**PDCD4 (Programmed cell death protein 4), Equus caballus**

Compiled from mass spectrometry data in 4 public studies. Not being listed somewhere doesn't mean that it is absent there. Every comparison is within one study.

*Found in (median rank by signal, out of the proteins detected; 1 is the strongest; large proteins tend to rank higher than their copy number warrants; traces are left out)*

articular cartilage	#440 of 3000 (1 study)
superficial digital flexor tendon	#750 of 4600 (1 study)
common digital extensor tendon	#770 of 3800 (1 study)
deep digital flexor tendon	#800 of 3900 (1 study)
endometrium	#680 of 2000 (1 study)
right atrium	#2400 of 4800 (1 study)
right ventricle	#2600 of 4600 (1 study)
left ventricle	#2700 of 4500 (1 study)
left atrium	#2900 of 4500 (1 study)